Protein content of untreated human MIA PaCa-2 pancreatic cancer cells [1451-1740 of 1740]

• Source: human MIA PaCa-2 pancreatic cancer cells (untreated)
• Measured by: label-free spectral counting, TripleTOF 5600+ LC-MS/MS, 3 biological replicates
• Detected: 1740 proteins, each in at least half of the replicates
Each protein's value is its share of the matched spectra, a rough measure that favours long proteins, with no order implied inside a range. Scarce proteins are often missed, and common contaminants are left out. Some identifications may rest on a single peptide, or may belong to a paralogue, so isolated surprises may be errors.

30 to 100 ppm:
Gene,Accession,Protein name
ADSL,P30566,Adenylosuccinate lyase
AK5,Q9Y6K8,Adenylate kinase isoenzyme 5
ALDH1L1,O75891,Cytosolic 10-formyltetrahydrofolate dehydrogenase
ANK1,P16157,Ankyrin-1
APIP,Q96GX9,Methylthioribulose-1-phosphate dehydratase
ARPC1A,Q92747,Actin-related protein 2/3 complex subunit 1A
ATP2A3,Q93084,Sarcoplasmic/endoplasmic reticulum calcium ATPase 3
BAG3,O95817,BAG family molecular chaperone regulator 3
BLK,P51451,Tyrosine-protein kinase Blk
BSG,P35613,Basigin
CABLES1,Q8TDN4,CDK5 and ABL1 enzyme substrate 1
CASP3,P42574,Caspase-3
CCS,O14618,Copper chaperone for superoxide dismutase
CFDP1,Q9UEE9,Craniofacial development protein 1
CHMP4B,Q9H444,Charged multivesicular body protein 4b
CNN3,Q15417,Calponin-3
COASY,Q13057,Bifunctional coenzyme A synthase
COPS3,Q9UNS2,COP9 signalosome complex subunit 3
CORO7,P57737,Coronin-7
CRAT,P43155,Carnitine O-acetyltransferase
CRKL,P46109,Crk-like protein
CTNNA1,P35221,Catenin alpha-1
CTSA,P10619,Lysosomal protective protein
CUL1,Q13616,Cullin-1
DECR1,Q16698,"2,4-dienoyl-CoA reductase [(3E)-enoyl-CoA-producing], mitochondrial"
DEK,P35659,Protein DEK
DENR,O43583,Density-regulated protein
DNAJA3,Q96EY1,"DnaJ homolog subfamily A member 3, mitochondrial"
DNPEP,Q9ULA0,Aspartyl aminopeptidase
DPM3,Q9P2X0,Dolichol-phosphate mannosyltransferase subunit 3
EIF3J,O75822,Eukaryotic translation initiation factor 3 subunit J
ERMP1,Q7Z2K6,Endoplasmic reticulum metallopeptidase 1
EXOSC6,Q5RKV6,Exosome complex component MTR3
FTL,P02792,Ferritin light chain
GAA,P10253,Lysosomal alpha-glucosidase
GLRX5,Q86SX6,"Glutaredoxin-related protein 5, mitochondrial"
GSTM5,P46439,Glutathione S-transferase Mu 5
GYS1,P13807,"Glycogen [starch] synthase, muscle"
H1-6,P22492,Histone H1t
HCCS,P53701,Holocytochrome c-type synthase
HCFC1,P51610,Host cell factor 1
HEATR2,HEAT2_HUMAN,HEAT repeat-containing protein 2
HEXIM1,O94992,Protein HEXIM1
HMGB3,O15347,High mobility group protein B3
HSPA14,Q0VDF9,Heat shock 70 kDa protein 14
KLC2,Q9H0B6,Kinesin light chain 2
LARGE2,Q8N3Y3,Xylosyl- and glucuronyltransferase LARGE2
LDHAL6B,Q9BYZ2,L-lactate dehydrogenase A-like 6B
LSM7,Q9UK45,U6 snRNA-associated Sm-like protein LSm7
LSM8,O95777,U6 snRNA-associated Sm-like protein LSm8
LUC7L2,Q9Y383,Putative RNA-binding protein Luc7-like 2
MAVS,Q7Z434,Mitochondrial antiviral-signaling protein
MCMBP,Q9BTE3,Mini-chromosome maintenance complex-binding protein
MCU,Q8NE86,"Calcium uniporter protein, mitochondrial"
MLF2,Q15773,Myeloid leukemia factor 2
MRE11,P49959,Double-strand break repair protein MRE11
MRPL1,Q9BYD6,Large ribosomal subunit protein uL1m
MRPL49,Q13405,Large ribosomal subunit protein mL49
MRPS27,Q92552,Small ribosomal subunit protein mS27
MYBBP1A,Q9BQG0,Myb-binding protein 1A
NAE1,Q13564,NEDD8-activating enzyme E1 regulatory subunit
NAPB,Q9H115,Beta-soluble NSF attachment protein
NAXE,Q8NCW5,NAD(P)H-hydrate epimerase
NDE1,Q9NXR1,Nuclear distribution protein nudE homolog 1
NDUFA13,Q9P0J0,NADH dehydrogenase [ubiquinone] 1 alpha subcomplex subunit 13
NDUFAF3,Q9BU61,NADH dehydrogenase [ubiquinone] 1 alpha subcomplex assembly factor 3
NDUFS2,O75306,"NADH dehydrogenase [ubiquinone] iron-sulfur protein 2, mitochondrial"
NDUFV1,P49821,"NADH dehydrogenase [ubiquinone] flavoprotein 1, mitochondrial"
NLE1,Q9NVX2,Notchless protein homolog 1
NOL6,Q9H6R4,Nucleolar protein 6
NUP205,Q92621,Nuclear pore complex protein Nup205
NUP35,NUP53_HUMAN,Nucleoporin NUP53
OSTC,Q9NRP0,Oligosaccharyltransferase complex subunit OSTC
PCBP4,P57723,Poly(rC)-binding protein 4
PCNP,Q8WW12,PEST proteolytic signal-containing nuclear protein
PNPT1,Q8TCS8,"Polyribonucleotide nucleotidyltransferase 1, mitochondrial"
POLDIP2,Q9Y2S7,Polymerase delta-interacting protein 2
POLR2E,P19388,"DNA-directed RNA polymerases I, II, and III subunit RPABC1"
PPIH,O43447,Peptidyl-prolyl cis-trans isomerase H
PPP1R7,Q15435,Protein phosphatase 1 regulatory subunit 7
PRKAR1A,P10644,cAMP-dependent protein kinase type I-alpha regulatory subunit
PSMF1,Q92530,Proteasome inhibitor PI31 subunit
PTMA,P06454,Prothymosin alpha
PUM1,Q14671,Pumilio homolog 1
Q56UQ5,Q56UQ5,TPT1-like protein
RAD23A,P54725,UV excision repair protein RAD23 homolog A
RANBP2,P49792,E3 SUMO-protein ligase RanBP2
RAP2A,P10114,Ras-related protein Rap-2a
RAVER1,Q8IY67,Ribonucleoprotein PTB-binding 1
RBM4,Q9BWF3,RNA-binding protein 4
RPS27,P42677,Small ribosomal subunit protein eS27
RRM2,P31350,Ribonucleoside-diphosphate reductase subunit M2
RSU1,Q15404,Ras suppressor protein 1
SDCBP,O00560,Syntenin-1
SERPINI2,O75830,Serpin I2
SFXN3,Q9BWM7,Sideroflexin-3
SKIV2L2,SK2L2_HUMAN,Superkiller viralicidic activity 2-like 2
SLC25A1,P53007,"Tricarboxylate transport protein, mitochondrial"
SLC25A12,CMC1_HUMAN,Calcium-binding mitochondrial carrier protein Aralar1
SLC29A1,Q99808,Equilibrative nucleoside transporter 1
SLC38A2,Q96QD8,Sodium-coupled neutral amino acid symporter 2
SLIRP,Q9GZT3,"SRA stem-loop-interacting RNA-binding protein, mitochondrial"
SMC2,O95347,Structural maintenance of chromosomes protein 2
SOWAHA,Q2M3V2,Ankyrin repeat domain-containing protein SOWAHA
SPRY4,Q9C004,Protein sprouty homolog 4
SPTLC1,O15269,Serine palmitoyltransferase 1
SRGAP1,Q7Z6B7,SLIT-ROBO Rho GTPase-activating protein 1
SRP54,P61011,Signal recognition particle subunit SRP54
STT3A,P46977,Dolichyl-diphosphooligosaccharide--protein glycosyltransferase subunit STT3A
TARS3,A2RTX5,"Threonine--tRNA ligase 2, cytoplasmic"
TCEA2,Q15560,Transcription elongation factor A protein 2
THOC6,Q86W42,THO complex subunit 6
TIGAR,Q9NQ88,"Fructose-2,6-bisphosphatase TIGAR"
TIMM13,Q9Y5L4,Mitochondrial import inner membrane translocase subunit Tim13
TIPRL,O75663,TIP41-like protein
TMEM205,Q6UW68,Transmembrane protein 205
TNIK,Q9UKE5,TRAF2 and NCK-interacting protein kinase
TRIP6,Q15654,Thyroid receptor-interacting protein 6
TSNAX,Q99598,Translin-associated protein X
TSNAXIP1,Q2TAA8,Translin-associated factor X-interacting protein 1
TSPO,TSPOA_HUMAN,Translocator protein
UBE2D1,P51668,Ubiquitin-conjugating enzyme E2 D1
USMG5,USMG5_HUMAN,Up-regulated during skeletal muscle growth protein 5
UTP18,Q9Y5J1,U3 small nucleolar RNA-associated protein 18 homolog
VKORC1,Q9BQB6,Vitamin K epoxide reductase complex subunit 1
WDR12,Q9GZL7,Ribosome biogenesis protein WDR12
WDR82,Q6UXN9,WD repeat-containing protein 82
YTHDF2,Q9Y5A9,YTH domain-containing family protein 2
ZPR1,O75312,Zinc finger protein ZPR1
ZRANB2,O95218,Zinc finger Ran-binding domain-containing protein 2
ZW10,O43264,Centromere/kinetochore protein zw10 homolog

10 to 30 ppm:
Symbol,Protein id,Protein
AASDHPPT,Q9NRN7,L-aminoadipate-semialdehyde dehydrogenase-phosphopantetheinyl transferase
AATF,Q9NY61,Protein AATF
ABCF1,Q8NE71,ATP-binding cassette sub-family F member 1
ACTL6A,O96019,Actin-like protein 6A
AGK,Q53H12,"Acylglycerol kinase, mitochondrial"
ARHGAP18,Q8N392,Rho GTPase-activating protein 18
ARL2,P36404,ADP-ribosylation factor-like protein 2
ASPDH,ASPD_HUMAN,Putative L-aspartate dehydrogenase
ATP5ME,P56385,"ATP synthase F(0) complex subunit e, mitochondrial"
ATP6V1E1,P36543,V-type proton ATPase subunit E 1
BCS1L,Q9Y276,Mitochondrial chaperone BCS1
BYSL,Q13895,Bystin
C11orf68,Q9H3H3,UPF0696 protein C11orf68
CALD1,Q05682,Caldesmon
CASP8,Q14790,Caspase-8
CD59,P13987,CD59 glycoprotein
CDK18,Q07002,Cyclin-dependent kinase 18
CECR5,CECR5_HUMAN,Cat eye syndrome critical region protein 5
CHIC1,Q5VXU3,Cysteine-rich hydrophobic domain-containing protein 1
CISD2,Q8N5K1,CDGSH iron-sulfur domain-containing protein 2
COPS2,P61201,COP9 signalosome complex subunit 2
COPS8,Q99627,COP9 signalosome complex subunit 8
COX4I1,P13073,"Cytochrome c oxidase subunit 4 isoform 1, mitochondrial"
CRK,P46108,Adapter molecule crk
CUL4A,Q13619,Cullin-4A
DHX30,Q7L2E3,ATP-dependent RNA helicase DHX30
DLK1,P80370,Protein delta homolog 1
DNAJB11,Q9UBS4,DnaJ homolog subfamily B member 11
DNAJC9,Q8WXX5,DnaJ homolog subfamily C member 9
DRAP1,Q14919,Dr1-associated corepressor
DRG2,P55039,Developmentally-regulated GTP-binding protein 2
DTD1,Q8TEA8,D-aminoacyl-tRNA deacylase 1
DYNC1LI1,Q9Y6G9,Cytoplasmic dynein 1 light intermediate chain 1
EBNA1BP2,Q99848,Probable rRNA-processing protein EBP2
EEA1,Q15075,Early endosome antigen 1
EHD4,Q9H223,EH domain-containing protein 4
EIF1B,O60739,Eukaryotic translation initiation factor 1b
EMC8,O43402,ER membrane protein complex subunit 8
ERO1B,Q86YB8,ERO1-like protein beta
EXOSC5,Q9NQT4,Exosome complex component RRP46
FABP5,Q01469,Fatty acid-binding protein 5
FES,P07332,Tyrosine-protein kinase Fes/Fps
FIS1,Q9Y3D6,Mitochondrial fission 1 protein
FOXK1,P85037,Forkhead box protein K1
GAR1,Q9NY12,H/ACA ribonucleoprotein complex subunit 1
GEMIN6,Q8WXD5,Gem-associated protein 6
GFPT1,Q06210,Glutamine--fructose-6-phosphate aminotransferase [isomerizing] 1
GIPC1,O14908,PDZ domain-containing protein GIPC1
GMPR2,Q9P2T1,GMP reductase 2
GNAO1,P09471,Guanine nucleotide-binding protein G(o) subunit alpha
GPRIN1,Q7Z2K8,G protein-regulated inducer of neurite outgrowth 1
GSTM1,P09488,Glutathione S-transferase Mu 1
GSTM2,P28161,Glutathione S-transferase Mu 2
GUK1,Q16774,Guanylate kinase
H1-5,P16401,Histone H1.5
HAS1,Q92839,Hyaluronan synthase 1
HEXA,P06865,Beta-hexosaminidase subunit alpha
HINT2,Q9BX68,Adenosine 5'-monophosphoramidase HINT2
HMBS,P08397,Porphobilinogen deaminase
HNRNPLL,Q8WVV9,Heterogeneous nuclear ribonucleoprotein L-like
HRSP12,UK114_HUMAN,Ribonuclease UK114
HTRA2,O43464,"Serine protease HTRA2, mitochondrial"
IDH3B,O43837,"Isocitrate dehydrogenase [NAD] subunit beta, mitochondrial"
IFIT1,P09914,Antiviral innate immune response effector IFIT1
IFIT3,O14879,Interferon-induced protein with tetratricopeptide repeats 3
ILVBL,ILVBL_HUMAN,Acetolactate synthase-like protein
LANCL1,O43813,Glutathione S-transferase LANCL1
LCORL,Q8N3X6,Ligand-dependent nuclear receptor corepressor-like protein
MACROH2A1,O75367,Core histone macro-H2A.1
MAP2K1,Q02750,Dual specificity mitogen-activated protein kinase kinase 1
MAPK8IP3,Q9UPT6,C-Jun-amino-terminal kinase-interacting protein 3
MBNL1,Q9NR56,Muscleblind-like protein 1
MGMT,P16455,Methylated-DNA--protein-cysteine methyltransferase
MGST3,O14880,"Glutathione S-transferase 3, mitochondrial"
MRI1,Q9BV20,Methylthioribose-1-phosphate isomerase
MRPL13,Q9BYD1,Large ribosomal subunit protein uL13m
MRPL28,Q13084,Large ribosomal subunit protein bL28m
MRPL4,Q9BYD3,Large ribosomal subunit protein uL4m
MRPL44,Q9H9J2,Large ribosomal subunit protein mL44
MYO19,Q96H55,Unconventional myosin-XIX
NAA50,Q9GZZ1,N-alpha-acetyltransferase 50
NAT10,Q9H0A0,RNA cytidine acetyltransferase
NCAPG,Q9BPX3,Condensin complex subunit 3
NCBP2,P52298,Nuclear cap-binding protein subunit 2
NCKAP1,Q9Y2A7,Nck-associated protein 1
NCSTN,Q92542,Nicastrin
NDUFA9,Q16795,"NADH dehydrogenase [ubiquinone] 1 alpha subcomplex subunit 9, mitochondrial"
NEK9,Q8TD19,Serine/threonine-protein kinase Nek9
NFU1,Q9UMS0,"NFU1 iron-sulfur cluster scaffold homolog, mitochondrial"
NOL11,Q9H8H0,Nucleolar protein 11
NT5DC1,Q5TFE4,5'-nucleotidase domain-containing protein 1
NUP133,Q8WUM0,Nuclear pore complex protein Nup133
NUP37,Q8NFH4,Nucleoporin Nup37
NUP43,Q8NFH3,Nucleoporin Nup43
NXF1,Q9UBU9,Nuclear RNA export factor 1
OR52E4,Q8NGH9,Olfactory receptor 52E4
PARD3,Q8TEW0,Partitioning defective 3 homolog
PDAP1,Q13442,28 kDa heat- and acid-stable phosphoprotein
PDHX,O00330,"Pyruvate dehydrogenase protein X component, mitochondrial"
PDS5A,Q29RF7,Sister chromatid cohesion protein PDS5 homolog A
PEA15,Q15121,Astrocytic phosphoprotein PEA-15
PEX16,Q9Y5Y5,Peroxisomal membrane protein PEX16
PGP,A6NDG6,Glycerol-3-phosphate phosphatase
PITPNB,P48739,Phosphatidylinositol transfer protein beta isoform
PLOD3,O60568,Multifunctional procollagen lysine hydroxylase and glycosyltransferase LH3
PLS1,Q14651,Plastin-1
PM20D2,Q8IYS1,Xaa-Arg dipeptidase
POFUT1,Q9H488,GDP-fucose protein O-fucosyltransferase 1
PPAT,Q06203,Amidophosphoribosyltransferase
PPIL3,Q9H2H8,Peptidyl-prolyl cis-trans isomerase-like 3
PPP1R8,Q12972,Nuclear inhibitor of protein phosphatase 1
PPP2R5D,Q14738,Serine/threonine-protein phosphatase 2A 56 kDa regulatory subunit delta isoform
PRPF4B,PRP4B_HUMAN,Serine/threonine-protein kinase PRP4 homolog
PTER,Q96BW5,N-acetyltaurine hydrolase
PURB,Q96QR8,Transcriptional regulator protein Pur-beta
RAB27A,P51159,Ras-related protein Rab-27A
RAD21,O60216,Double-strand-break repair protein rad21 homolog
RANBP6,O60518,Ran-binding protein 6
RBM12,Q9NTZ6,RNA-binding protein 12
RCN1,Q15293,Reticulocalbin-1
RELA,Q04206,Transcription factor p65
RO60,P10155,RNA-binding protein RO60
RPS15,P62841,Small ribosomal subunit protein uS19
RRBP1,Q9P2E9,Ribosome-binding protein 1
RRP9,O43818,U3 small nucleolar RNA-interacting protein 2
SCAF8,Q9UPN6,SR-related and CTD-associated factor 8
SCAMP3,O14828,Secretory carrier-associated membrane protein 3
SCD,ACOD_HUMAN,Acyl-CoA desaturase
SEC61A1,P61619,Protein transport protein Sec61 subunit alpha isoform 1
SEPHS1,P49903,"Selenide, water dikinase 1"
SMC4,Q9NTJ3,Structural maintenance of chromosomes protein 4
SMCHD1,A6NHR9,Structural maintenance of chromosomes flexible hinge domain-containing protein 1
SNAP91,O60641,Clathrin coat assembly protein AP180
SNX1,Q13596,Sorting nexin-1
SUCLA2,Q9P2R7,"Succinate--CoA ligase [ADP-forming] subunit beta, mitochondrial"
SYMPK,Q92797,Symplekin
SYNE1,Q8NF91,Nesprin-1
TBL3,Q12788,Transducin beta-like protein 3
TBR1,Q16650,T-box brain protein 1
TCEAL4,Q96EI5,Transcription elongation factor A protein-like 4
TEX10,Q9NXF1,Testis-expressed protein 10
THOC3,Q96J01,THO complex subunit 3
TM9SF3,Q9HD45,Transmembrane 9 superfamily member 3
TMED7,Q9Y3B3,Transmembrane emp24 domain-containing protein 7
TMEM106B,Q9NUM4,Transmembrane protein 106B
TPR,P12270,Nucleoprotein TPR
TRMT1,Q9NXH9,tRNA (guanine(26)-N(2))-dimethyltransferase
TRMT6,Q9UJA5,tRNA (adenine(58)-N(1))-methyltransferase non-catalytic subunit TRM6
TSFM,P43897,"Elongation factor Ts, mitochondrial"
UBA3,Q8TBC4,NEDD8-activating enzyme E1 catalytic subunit
UBA6,A0AVT1,Ubiquitin-like modifier-activating enzyme 6
UBE2L6,O14933,Ubiquitin/ISG15-conjugating enzyme E2 L6
UCHL3,P15374,Ubiquitin carboxyl-terminal hydrolase isozyme L3
UNC45A,Q9H3U1,Protein unc-45 homolog A
USP13,Q92995,Ubiquitin carboxyl-terminal hydrolase 13
VAC14,Q08AM6,Protein VAC14 homolog
WBSCR22,WBS22_HUMAN,Probable 18S rRNA (guanine-N(7))-methyltransferase
WDR26,Q9H7D7,WD repeat-containing protein 26
ZC3H14,Q6PJT7,Zinc finger CCCH domain-containing protein 14